## VIT_06s0004g07970 (Expansin), Vitis vinifera

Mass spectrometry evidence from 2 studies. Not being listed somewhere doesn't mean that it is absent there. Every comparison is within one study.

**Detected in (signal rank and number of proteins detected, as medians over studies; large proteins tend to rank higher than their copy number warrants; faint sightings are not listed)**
* leaf petiole; #350 of 3900 (1 study)
* leaf petiole (Vitis vinifera with Grapevine red blotch virus); #690 of 4000 (1 study)
* berry skin (Vitis vinifera with Vitis berlandieri with Vitis riparia); #610 of 1000 (1 study)
* berry skin; #630 of 1000 (1 study)